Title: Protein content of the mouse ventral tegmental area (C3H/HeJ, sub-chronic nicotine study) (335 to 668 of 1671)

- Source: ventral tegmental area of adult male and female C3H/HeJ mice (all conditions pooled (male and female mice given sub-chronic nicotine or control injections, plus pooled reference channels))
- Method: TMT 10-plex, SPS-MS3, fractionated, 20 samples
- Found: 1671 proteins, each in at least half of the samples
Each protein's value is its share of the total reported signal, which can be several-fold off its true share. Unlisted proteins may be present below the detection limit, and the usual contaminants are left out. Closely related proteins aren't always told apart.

- Usp5 Ubiquitin carboxyl-terminal hydrolase 5 [P56399] — 0.063%
- Cct6a T-complex protein 1 subunit zeta [P80317] — 0.063%
- Rps2 Small ribosomal subunit protein uS5 [P25444] — 0.063%
- Pfn2 Profilin-2 [Q9JJV2] — 0.062%
- Ap2m1 AP-2 complex subunit mu [P84091] — 0.062%
- Dlst Dihydrolipoyllysine-residue succinyltransferase component of 2-oxoglutarate dehydrogenase complex, mitochondrial [Q9D2G2] — 0.062%
- Dnm1l Dynamin-1-like protein [Q8K1M6] — 0.061%
- Tln2 Talin-2 [Q71LX4] — 0.061%
- Atp5me ATP synthase F(0) complex subunit e, mitochondrial [Q06185] — 0.061%
- Cycs Cytochrome c, somatic [P62897] — 0.061%
- Gfap Glial fibrillary acidic protein [P03995] — 0.061%
- Psat1 Phosphoserine aminotransferase [Q99K85] — 0.061%
- Cadm2 Cell adhesion molecule 2 [Q8BLQ9] — 0.061%
- Rhob Rho-related GTP-binding protein RhoB [P62746] — 0.061%
- Hint1 Adenosine 5'-monophosphoramidase HINT1 [P70349] — 0.061%
- Tcp1 T-complex protein 1 subunit alpha [P11983] — 0.06%
- Rab11a/Rab11b Ras-related protein Rab-11A [P62492] — 0.06%
- Ap2a2 AP-2 complex subunit alpha-2 [P17427] — 0.06%
- Slc25a11 Mitochondrial 2-oxoglutarate/malate carrier protein [Q9CR62] — 0.06%
- Taldo1 Transaldolase [Q93092] — 0.06%
- Dnajc5 DnaJ homolog subfamily C member 5 [P60904] — 0.06%
- Kif5c Kinesin heavy chain isoform 5C [P28738] — 0.059%
- Ndufs6 NADH dehydrogenase [ubiquinone] iron-sulfur protein 6, mitochondrial [P52503] — 0.059%
- Vat1 Synaptic vesicle membrane protein VAT-1 homolog [Q62465] — 0.059%
- Gdi2 Rab GDP dissociation inhibitor beta [Q61598] — 0.058%
- Igsf8 Immunoglobulin superfamily member 8 [Q8R366] — 0.058%
- Auh Methylglutaconyl-CoA hydratase, mitochondrial [Q9JLZ3] — 0.058%
- Ndufb5 NADH dehydrogenase [ubiquinone] 1 beta subcomplex subunit 5, mitochondrial [Q9CQH3] — 0.057%
- Nsfl1c NSFL1 cofactor p47 [Q9CZ44] — 0.057%
- Rab2a/Rab2b Ras-related protein Rab-2A [P53994] — 0.057%
- Atp6v1g2 V-type proton ATPase subunit G 2 [Q9WTT4] — 0.057%
- Fabp5 Fatty acid-binding protein 5 [Q05816] — 0.057%
- Rhog Rho-related GTP-binding protein RhoG [P84096] — 0.056%
- Gnaq Guanine nucleotide-binding protein G(q) subunit alpha [P21279] — 0.056%
- Clip2 CAP-Gly domain-containing linker protein 2 [Q9Z0H8] — 0.056%
- Ermn Ermin [Q5EBJ4] — 0.056%
- Akr1a1 Aldo-keto reductase family 1 member A1 [Q9JII6] — 0.056%
- Atp5f1d ATP synthase F(1) complex subunit delta, mitochondrial [Q9D3D9] — 0.056%
- Rtn3 Reticulon-3 [Q9ES97] — 0.056%
- Cct3 T-complex protein 1 subunit gamma [P80318] — 0.056%
- Prrt2 Proline-rich transmembrane protein 2 [E9PUL5] — 0.055%
- Eef1g Elongation factor 1-gamma [Q9D8N0] — 0.055%
- Gnai1 Guanine nucleotide-binding protein G(i) subunit alpha-1 [B2RSH2] — 0.055%
- Rab14 Ras-related protein Rab-14 [Q91V41] — 0.055%
- Nudc Nuclear migration protein nudC [O35685] — 0.055%
- Ube2v2 Ubiquitin-conjugating enzyme E2 variant 2 [Q9D2M8] — 0.055%
- Slc12a5 Solute carrier family 12 member 5 [Q91V14] — 0.055%
- Ube2n Ubiquitin-conjugating enzyme E2 N [P61089] — 0.054%
- Ncl Nucleolin [P09405] — 0.054%
- Actr3 Actin-related protein 3 [Q99JY9] — 0.054%
- Ndufs2 NADH dehydrogenase [ubiquinone] iron-sulfur protein 2, mitochondrial [Q91WD5] — 0.054%
- Letm1 Mitochondrial proton/calcium exchanger protein [Q9Z2I0] — 0.053%
- Capzb F-actin-capping protein subunit beta [P47757] — 0.053%
- Cttn Src substrate cortactin [Q60598] — 0.053%
- Hprt1 Hypoxanthine-guanine phosphoribosyltransferase [P00493] — 0.053%
- Kpnb1 Importin subunit beta-1 [P70168] — 0.053%
- Acsbg1 Long-chain-fatty-acid--CoA ligase ACSBG1 [Q99PU5] — 0.053%
- Omg Oligodendrocyte-myelin glycoprotein [Q63912] — 0.053%
- Cbr1 Carbonyl reductase [NADPH] 1 [P48758] — 0.052%
- Prdx6 Peroxiredoxin-6 [O08709] — 0.052%
- Vapa Vesicle-associated membrane protein-associated protein A [Q9WV55] — 0.052%
- Hnrnpa3 Heterogeneous nuclear ribonucleoprotein A3 [Q8BG05] — 0.052%
- Sfxn5 Sideroflexin-5 [Q925N0] — 0.052%
- Dpp6 A-type potassium channel modulatory protein DPP6 [Q9Z218] — 0.052%
- Aldh1a1 Aldehyde dehydrogenase 1A1 [P24549] — 0.051%
- Timm9 Mitochondrial import inner membrane translocase subunit Tim9 [Q9WV98] — 0.051%
- St13 Hsc70-interacting protein [Q99L47] — 0.051%
- Septin3 Neuronal-specific septin-3 [Q9Z1S5] — 0.051%
- Hras GTPase HRas [Q61411] — 0.051%
- P4hb Protein disulfide-isomerase [P09103] — 0.05%
- Eif4h Eukaryotic translation initiation factor 4H [Q9WUK2] — 0.05%
- Etfb Electron transfer flavoprotein subunit beta [Q9DCW4] — 0.05%
- Septin11 Septin-11 [Q8C1B7] — 0.05%
- Lap3 Cytosol aminopeptidase [Q9CPY7] — 0.05%
- Adh5 Alcohol dehydrogenase class-3 [P28474] — 0.049%
- Vps35 Vacuolar protein sorting-associated protein 35 [Q9EQH3] — 0.049%
- Pcmt1 Protein-L-isoaspartate(D-aspartate) O-methyltransferase [P23506] — 0.049%
- Endod1 Endonuclease domain-containing 1 protein [Q8C522] — 0.049%
- Sars1 Serine--tRNA ligase, cytoplasmic [P26638] — 0.049%
- Psma5 Proteasome subunit alpha type-5 [Q9Z2U1] — 0.049%
- Serpinb1a Leukocyte elastase inhibitor A [Q9D154] — 0.048%
- Ap1b1 AP-1 complex subunit beta-1 [O35643] — 0.048%
- Actr1a Alpha-centractin [P61164] — 0.048%
- Camk2a Calcium/calmodulin-dependent protein kinase type II subunit alpha [P11798] — 0.048%
- Sdhb Succinate dehydrogenase [ubiquinone] iron-sulfur subunit, mitochondrial [Q9CQA3] — 0.048%
- Ivd Isovaleryl-CoA dehydrogenase, mitochondrial [Q9JHI5] — 0.048%
- Coro1c Coronin-1C [Q9WUM4] — 0.048%
- Ndufa12 NADH dehydrogenase [ubiquinone] 1 alpha subcomplex subunit 12 [Q7TMF3] — 0.047%
- Aldh2 Aldehyde dehydrogenase, mitochondrial [P47738] — 0.047%
- Rplp0 Large ribosomal subunit protein uL10 [P14869] — 0.047%
- Th Tyrosine 3-monooxygenase [P24529] — 0.047%
- Atic Bifunctional purine biosynthesis protein ATIC [Q9CWJ9] — 0.047%
- Uqcrq Cytochrome b-c1 complex subunit 8 [Q9CQ69] — 0.047%
- Ndufb10 NADH dehydrogenase [ubiquinone] 1 beta subcomplex subunit 10 [Q9DCS9] — 0.046%
- Ctsd Cathepsin D [P18242] — 0.046%
- Ppp1cb/Ppp1ca Serine/threonine-protein phosphatase PP1-beta catalytic subunit [P62141] — 0.046%
- Sncb Beta-synuclein [Q91ZZ3] — 0.046%
- Dnajc6 Auxilin [Q80TZ3] — 0.046%
- Pdhx Pyruvate dehydrogenase protein X component, mitochondrial [Q8BKZ9] — 0.046%
- Ndufs8 NADH dehydrogenase [ubiquinone] iron-sulfur protein 8, mitochondrial [Q8K3J1] — 0.046%
- Srcin1 SRC kinase signaling inhibitor 1 [Q9QWI6] — 0.046%
- Pitpna Phosphatidylinositol transfer protein alpha isoform [P53810] — 0.045%
- Pak1 Serine/threonine-protein kinase PAK 1 [O88643] — 0.045%
- Matr3 Matrin-3 [Q8K310] — 0.045%
- Vcan Versican core protein [Q62059] — 0.045%
- Ndufb11 NADH dehydrogenase [ubiquinone] 1 beta subcomplex subunit 11, mitochondrial [O09111] — 0.045%
- Septin4 Septin-4 [P28661] — 0.044%
- Septin8 Septin-8 [Q8CHH9] — 0.044%
- Prdx3 Thioredoxin-dependent peroxide reductase, mitochondrial [P20108] — 0.044%
- Chchd3 MICOS complex subunit Mic19 [Q9CRB9] — 0.044%
- Tmsb4x Thymosin beta-4 [P20065] — 0.044%
- Phyhipl Phytanoyl-CoA hydroxylase-interacting protein-like [Q8BGT8] — 0.044%
- Ppa1 Inorganic pyrophosphatase [Q9D819] — 0.044%
- Aldh6a1 Methylmalonate-semialdehyde/malonate-semialdehyde dehydrogenase [acylating], mitochondrial [Q9EQ20] — 0.043%
- Nme2 Nucleoside diphosphate kinase B [Q01768] — 0.043%
- Gphn Gephyrin [Q8BUV3] — 0.043%
- Ahcy Adenosylhomocysteinase [P50247] — 0.043%
- Cct2 T-complex protein 1 subunit beta [P80314] — 0.043%
- Atp2b1 Plasma membrane calcium-transporting ATPase 1 [G5E829] — 0.043%
- Ndufb9 NADH dehydrogenase [ubiquinone] 1 beta subcomplex subunit 9 [Q9CQJ8] — 0.043%
- Gad1 Glutamate decarboxylase 1 [P48318] — 0.043%
- Cryab Alpha-crystallin B chain [P23927] — 0.043%
- Camk2b Calcium/calmodulin-dependent protein kinase type II subunit beta [P28652] — 0.043%
- Rab6a Ras-related protein Rab-6A [P35279] — 0.042%
- Prxl2a Peroxiredoxin-like 2A [Q9CYH2] — 0.042%
- Pafah1b1 Platelet-activating factor acetylhydrolase IB subunit beta [P63005] — 0.042%
- Pip4k2a Phosphatidylinositol 5-phosphate 4-kinase type-2 alpha [O70172] — 0.042%
- Prkcg Protein kinase C gamma type [P63318] — 0.042%
- Gstp1/Gstp2 Glutathione S-transferase P 1 [P19157] — 0.041%
- Slc2a3 Solute carrier family 2, facilitated glucose transporter member 3 [P32037] — 0.041%
- Pcbp2 Poly(rC)-binding protein 2 [Q61990] — 0.041%
- Rap1a Ras-related protein Rap-1A [P62835] — 0.041%
- Rala Ras-related protein Ral-A [P63321] — 0.041%
- Rpl12 Large ribosomal subunit protein uL11 [P35979] — 0.041%
- Wars1 Tryptophan--tRNA ligase, cytoplasmic [P32921] — 0.041%
- Syngr1 Synaptogyrin-1 [O55100] — 0.041%
- Pfn1 Profilin-1 [P62962] — 0.04%
- Nrcam Neuronal cell adhesion molecule [Q810U4] — 0.04%
- Add2 Beta-adducin [Q9QYB8] — 0.04%
- Ndufs4 NADH dehydrogenase [ubiquinone] iron-sulfur protein 4, mitochondrial [Q9CXZ1] — 0.04%
- Rida 2-iminobutanoate/2-iminopropanoate deaminase [P52760] — 0.04%
- Dstn Destrin [Q9R0P5] — 0.04%
- Gls Glutaminase kidney isoform, mitochondrial [D3Z7P3] — 0.04%
- Rhoa/Rhoc Transforming protein RhoA [Q9QUI0] — 0.04%
- Ptprz1 Receptor-type tyrosine-protein phosphatase zeta [B9EKR1] — 0.04%
- Psma6 Proteasome subunit alpha type-6 [Q9QUM9] — 0.04%
- Ndufb4 NADH dehydrogenase [ubiquinone] 1 beta subcomplex subunit 4 [Q9CQC7] — 0.04%
- Kgd4 Alpha-ketoglutarate dehydrogenase component 4 [Q9CQX8] — 0.039%
- Cdc42 Cell division control protein 42 homolog [P60766] — 0.039%
- Slc25a18 Mitochondrial glutamate carrier 2 [Q9DB41] — 0.039%
- Akr7a2 Aflatoxin B1 aldehyde reductase member 2 [Q8CG76] — 0.039%
- Echs1 Enoyl-CoA hydratase, mitochondrial [Q8BH95] — 0.039%
- Hnrnpd Heterogeneous nuclear ribonucleoprotein D0 [Q60668] — 0.038%
- H1-4 Histone H1.4 [P43274] — 0.038%
- Syngr3 Synaptogyrin-3 [Q8R191] — 0.038%
- Ppid Peptidyl-prolyl cis-trans isomerase D [Q9CR16] — 0.038%
- Marcksl1 MARCKS-related protein [P28667] — 0.038%
- Uqcrh Cytochrome b-c1 complex subunit 6, mitochondrial [P99028] — 0.038%
- Slc32a1 Vesicular inhibitory amino acid transporter [O35633] — 0.038%
- Myl6 Myosin light polypeptide 6 [Q60605] — 0.038%
- Mecp2 Methyl-CpG-binding protein 2 [Q9Z2D6] — 0.037%
- Dnm3 Dynamin-3 [Q8BZ98] — 0.037%
- Ddx5 Probable ATP-dependent RNA helicase DDX5 [Q61656] — 0.037%
- Ppp2ca Serine/threonine-protein phosphatase 2A catalytic subunit alpha isoform [P63330] — 0.037%
- Ly6h Lymphocyte antigen 6H [Q9WUC3] — 0.037%
- Psmc5 26S proteasome regulatory subunit 8 [P62196] — 0.037%
- Glo1 Lactoylglutathione lyase [Q9CPU0] — 0.036%
- Rab35 Ras-related protein Rab-35 [Q6PHN9] — 0.036%
- Sfpq Splicing factor, proline- and glutamine-rich [Q8VIJ6] — 0.036%
- Psma1 Proteasome subunit alpha type-1 [Q9R1P4] — 0.036%
- Dynll2 Dynein light chain 2, cytoplasmic [Q9D0M5] — 0.036%
- Hnrnpu Heterogeneous nuclear ribonucleoprotein U [Q8VEK3] — 0.036%
- Bsg Basigin [P18572] — 0.036%
- Cplx2 Complexin-2 [P84086] — 0.036%
- Acyp2 Acylphosphatase-2 [P56375] — 0.036%
- Ugp2 UTP--glucose-1-phosphate uridylyltransferase [Q91ZJ5] — 0.035%
- Dars1 Aspartate--tRNA ligase, cytoplasmic [Q922B2] — 0.035%
- Rph3a Rabphilin-3A [P47708] — 0.035%
- Snap47 Synaptosomal-associated protein 47 [Q8R570] — 0.035%
- Acadl Long-chain specific acyl-CoA dehydrogenase, mitochondrial [P51174] — 0.035%
- Afg3l2 Mitochondrial inner membrane m-AAA protease component AFG3L2 [Q8JZQ2] — 0.035%
- Gdap1 Ganglioside-induced differentiation-associated protein 1 [O88741] — 0.035%
- Rab1b Ras-related protein Rab-1B [Q9D1G1] — 0.035%
- Dync1i1 Cytoplasmic dynein 1 intermediate chain 1 [O88485] — 0.035%
- Pgd 6-phosphogluconate dehydrogenase, decarboxylating [Q9DCD0] — 0.035%
- Scamp1 Secretory carrier-associated membrane protein 1 [Q8K021] — 0.035%
- Ctbp1 C-terminal-binding protein 1 [O88712] — 0.035%
- Yars1 Tyrosine--tRNA ligase, cytoplasmic [Q91WQ3] — 0.035%
- Cyb5b Cytochrome b5 type B [Q9CQX2] — 0.035%
- Cfl2 Cofilin-2 [P45591] — 0.034%
- Rpsa Small ribosomal subunit protein uS2 [P14206] — 0.034%
- Cds2 Phosphatidate cytidylyltransferase 2 [Q99L43] — 0.034%
- Asrgl1 Isoaspartyl peptidase/L-asparaginase [Q8C0M9] — 0.034%
- Mtco2 Cytochrome c oxidase subunit 2 [P00405] — 0.034%
- Mtpn Myotrophin [P62774] — 0.034%
- Akap12 A-kinase anchor protein 12 [Q9WTQ5] — 0.034%
- Dmxl2 DmX-like protein 2 [Q8BPN8] — 0.034%
- Atp5mf ATP synthase F(0) complex subunit f, mitochondrial [P56135] — 0.034%
- Pabpc1 Polyadenylate-binding protein 1 [P29341] — 0.034%
- Lmna Prelamin-A/C [P48678] — 0.034%
- Gars1 Glycine--tRNA ligase [Q9CZD3] — 0.034%
- Kif2a Kinesin-like protein KIF2A [P28740] — 0.033%
- Cyrib CYFIP-related Rac1 interactor B [Q921M7] — 0.033%
- Rpl5 Large ribosomal subunit protein uL18 [P47962] — 0.033%
- Pcp4l1 Purkinje cell protein 4-like protein 1 [Q6W8Q3] — 0.033%
- Pcbp1 Poly(rC)-binding protein 1 [P60335] — 0.033%
- Ube2m NEDD8-conjugating enzyme Ubc12 [P61082] — 0.033%
- Mapre3 Microtubule-associated protein RP/EB family member 3 [Q6PER3] — 0.033%
- Rdx Radixin [P26043] — 0.033%
- Mtx2 Metaxin-2 [O88441] — 0.033%
- Napa Alpha-soluble NSF attachment protein [Q9DB05] — 0.033%
- Pdcd6ip Programmed cell death 6-interacting protein [Q9WU78] — 0.033%
- Gna13 Guanine nucleotide-binding protein subunit alpha-13 [P27601] — 0.033%
- Rrbp1 Ribosome-binding protein 1 [Q99PL5] — 0.033%
- Vcl Vinculin [Q64727] — 0.033%
- Nars1 Asparagine--tRNA ligase, cytoplasmic [Q8BP47] — 0.032%
- Hepacam Hepatic and glial cell adhesion molecule [Q640R3] — 0.032%
- Rpl24 Large ribosomal subunit protein eL24 [Q8BP67] — 0.032%
- Efhd2 EF-hand domain-containing protein D2 [Q9D8Y0] — 0.032%
- Apoe Apolipoprotein E [P08226] — 0.032%
- Sh3glb2 Endophilin-B2 [Q8R3V5] — 0.032%
- Phf24 PHD finger protein 24 [Q80TL4] — 0.032%
- Nnt NAD(P) transhydrogenase, mitochondrial [Q61941] — 0.032%
- Adss1 Adenylosuccinate synthetase isozyme 1 [P28650] — 0.032%
- Me3 NADP-dependent malic enzyme, mitochondrial [Q8BMF3] — 0.032%
- Cotl1 Coactosin-like protein [Q9CQI6] — 0.032%
- Pclo Protein piccolo [Q9QYX7] — 0.031%
- Sugt1 Protein SGT1 homolog [Q9CX34] — 0.031%
- Clasp2 CLIP-associating protein 2 [Q8BRT1] — 0.031%
- Anxa7 Annexin A7 [Q07076] — 0.031%
- Clic4 Chloride intracellular channel protein 4 [Q9QYB1] — 0.031%
- Sparcl1 SPARC-like protein 1 [P70663] — 0.031%
- Arfgap1 ADP-ribosylation factor GTPase-activating protein 1 [Q9EPJ9] — 0.031%
- Cox6c Cytochrome c oxidase subunit 6C [Q9CPQ1] — 0.031%
- Gpd1l Glycerol-3-phosphate dehydrogenase 1-like protein [Q3ULJ0] — 0.031%
- L1cam Neural cell adhesion molecule L1 [P11627] — 0.031%
- Akr1b1 Aldo-keto reductase family 1 member B1 [P45376] — 0.031%
- Lrrc59 Leucine-rich repeat-containing protein 59 [Q922Q8] — 0.03%
- M6pr Cation-dependent mannose-6-phosphate receptor [P24668] — 0.03%
- Hcn1 Potassium/sodium hyperpolarization-activated cyclic nucleotide-gated channel 1 [O88704] — 0.03%
- Rab3c Ras-related protein Rab-3C [P62823] — 0.03%
- Prnp Major prion protein [P04925] — 0.03%
- Ntm Neurotrimin [Q99PJ0] — 0.03%
- Hcn2 Potassium/sodium hyperpolarization-activated cyclic nucleotide-gated channel 2 [O88703] — 0.03%
- Camk2d Calcium/calmodulin-dependent protein kinase type II subunit delta [Q6PHZ2] — 0.029%
- Rplp2 Large ribosomal subunit protein P2 [P99027] — 0.029%
- Cd81 CD81 antigen [P35762] — 0.029%
- Ptma Prothymosin alpha [P26350] — 0.029%
- Slc25a22 Mitochondrial glutamate carrier 1 [Q9D6M3] — 0.029%
- Eif5a/Eif5a2 Eukaryotic translation initiation factor 5A-1 [P63242] — 0.029%
- Ndufa13 NADH dehydrogenase [ubiquinone] 1 alpha subcomplex subunit 13 [Q9ERS2] — 0.029%
- Rps19 Small ribosomal subunit protein eS19 [Q9CZX8] — 0.029%
- Gsta4 Glutathione S-transferase A4 [P24472] — 0.029%
- Phpt1 14 kDa phosphohistidine phosphatase [Q9DAK9] — 0.029%
- Etfdh Electron transfer flavoprotein-ubiquinone oxidoreductase, mitochondrial [Q921G7] — 0.029%
- Actn4 Alpha-actinin-4 [P57780] — 0.029%
- Dhrs1 Dehydrogenase/reductase SDR family member 1 [Q99L04] — 0.029%
- Hpca Neuron-specific calcium-binding protein hippocalcin [P84075] — 0.028%
- Oxr1 Oxidation resistance protein 1 [Q4KMM3] — 0.028%
- Arpc4 Actin-related protein 2/3 complex subunit 4 [P59999] — 0.028%
- Apoo MICOS complex subunit Mic26 [Q9DCZ4] — 0.028%
- Aldh9a1 4-trimethylaminobutyraldehyde dehydrogenase [Q9JLJ2] — 0.028%
- Ddc Aromatic-L-amino-acid decarboxylase [O88533] — 0.028%
- Ndufa5 NADH dehydrogenase [ubiquinone] 1 alpha subcomplex subunit 5 [Q9CPP6] — 0.028%
- Npm1 Nucleophosmin [Q61937] — 0.028%
- Khsrp Far upstream element-binding protein 2 [Q3U0V1] — 0.028%
- Rgs6 Regulator of G-protein signaling 6 [Q9Z2H2] — 0.028%
- Chchd6 MICOS complex subunit Mic25 [Q91VN4] — 0.028%
- Anp32a Acidic leucine-rich nuclear phosphoprotein 32 family member A [O35381] — 0.028%
- Me1 NADP-dependent malic enzyme [P06801] — 0.028%
- Ank3 Ankyrin-3 [G5E8K5] — 0.028%
- Acat2 Acetyl-CoA acetyltransferase, cytosolic [Q8CAY6] — 0.028%
- Rap1gap Rap1 GTPase-activating protein 1 [A2ALS5] — 0.028%
- Arl8a ADP-ribosylation factor-like protein 8A [Q8VEH3] — 0.028%
- Capza2 F-actin-capping protein subunit alpha-2 [P47754] — 0.028%
- Tom1l2 TOM1-like protein 2 [Q5SRX1] — 0.028%
- Coro1a Coronin-1A [O89053] — 0.028%
- Hadhb Trifunctional enzyme subunit beta, mitochondrial [Q99JY0] — 0.028%
- Acyp1 Acylphosphatase-1 [P56376] — 0.028%
- Dlg1 Disks large homolog 1 [Q811D0] — 0.028%
- Abr Active breakpoint cluster region-related protein [Q5SSL4] — 0.027%
- Uso1 General vesicular transport factor p115 [Q9Z1Z0] — 0.027%
- Psip1 PC4 and SFRS1-interacting protein [Q99JF8] — 0.027%
- Serbp1 SERPINE1 mRNA-binding protein 1 [Q9CY58] — 0.027%
- Glrx3 Glutaredoxin-3 [Q9CQM9] — 0.027%
- Map7d2 MAP7 domain-containing protein 2 [A2AG50] — 0.027%
- H2az2/H2az1 Histone H2A.V [Q3THW5] — 0.027%
- Pccb Propionyl-CoA carboxylase beta chain, mitochondrial [Q99MN9] — 0.027%
- Adam22 Disintegrin and metalloproteinase domain-containing protein 22 [Q9R1V6] — 0.027%
- Rpl17 Large ribosomal subunit protein uL22 [Q9CPR4] — 0.027%
- Rpl8 Large ribosomal subunit protein uL2 [P62918] — 0.027%
- Rbmxl1/Rbmx RNA binding motif protein, X-linked-like-1 [Q91VM5] — 0.027%
- Rpl29 Large ribosomal subunit protein eL29 [P47915] — 0.027%
- Gng3 Guanine nucleotide-binding protein G(I)/G(S)/G(O) subunit gamma-3 [P63216] — 0.027%
- Atp6v1g1 V-type proton ATPase subunit G 1 [Q9CR51] — 0.027%
- Iqsec1 IQ motif and SEC7 domain-containing protein 1 [Q8R0S2] — 0.027%
- Rap2b/Rap2c Ras-related protein Rap-2b [P61226] — 0.027%
- Pdia6 Protein disulfide-isomerase A6 [Q922R8] — 0.027%
- Nipsnap1 Protein NipSnap homolog 1 [O55125] — 0.026%
- Cacna2d1 Voltage-dependent calcium channel subunit alpha-2/delta-1 [O08532] — 0.026%
- Rras2 Ras-related protein R-Ras2 [P62071] — 0.026%
- Ahsa1 Activator of 90 kDa heat shock protein ATPase homolog 1 [Q8BK64] — 0.026%
- Hagh Hydroxyacylglutathione hydrolase, mitochondrial [Q99KB8] — 0.026%
- Rnh1 Ribonuclease inhibitor [Q91VI7] — 0.026%
- Ndufs7 NADH dehydrogenase [ubiquinone] iron-sulfur protein 7, mitochondrial [Q9DC70] — 0.026%
- Lgi1 Leucine-rich glioma-inactivated protein 1 [Q9JIA1] — 0.026%
- Nif3l1 NIF3-like protein 1 [Q9EQ80] — 0.026%
- Nherf1 Na(+)/H(+) exchange regulatory cofactor NHE-RF1 [P70441] — 0.026%
- Gnaz Guanine nucleotide-binding protein G(z) subunit alpha [O70443] — 0.026%
- Aqp4 Aquaporin-4 [P55088] — 0.026%
- Septin6 Septin-6 [Q9R1T4] — 0.026%
- Arpc2 Actin-related protein 2/3 complex subunit 2 [Q9CVB6] — 0.026%
- Psmb1 Proteasome subunit beta type-1 [O09061] — 0.026%
- Txnl1 Thioredoxin-like protein 1 [Q8CDN6] — 0.026%
- Rpl6 Large ribosomal subunit protein eL6 [P47911] — 0.026%
- Fxyd6 FXYD domain-containing ion transport regulator 6 [Q9D164] — 0.026%
- Klc2 Kinesin light chain 2 [O88448] — 0.026%
- Atp5mk ATP synthase F(0) complex subunit k, mitochondrial [Q78IK2] — 0.026%
- Cops4 COP9 signalosome complex subunit 4 [O88544] — 0.025%
- Rpl23 Large ribosomal subunit protein uL14 [P62830] — 0.025%
- Hnrnpl Heterogeneous nuclear ribonucleoprotein L [Q8R081] — 0.025%
- Reep5 Receptor expression-enhancing protein 5 [Q60870] — 0.025%
- Ddah2 Putative hydrolase DDAH2 [Q99LD8] — 0.025%
- Chordc1 Cysteine and histidine-rich domain-containing protein 1 [Q9D1P4] — 0.025%
- Hnrnph1 Heterogeneous nuclear ribonucleoprotein H [O35737] — 0.025%
- Psmd3 26S proteasome non-ATPase regulatory subunit 3 [P14685] — 0.025%
- Atp5if1 ATPase inhibitor, mitochondrial [O35143] — 0.025%
- Fhl1 Four and a half LIM domains protein 1 [P97447] — 0.025%
- Rps23 Small ribosomal subunit protein uS12 [P62267] — 0.025%
- Dclk1 Serine/threonine-protein kinase DCLK1 [Q9JLM8] — 0.025%
- Rps20 Small ribosomal subunit protein uS10 [P60867] — 0.025%
- Tpt1 Translationally-controlled tumor protein [P63028] — 0.025%
- Ckap4 Cytoskeleton-associated protein 4 [Q8BMK4] — 0.025%
- Sfxn1 Sideroflexin-1 [Q99JR1] — 0.025%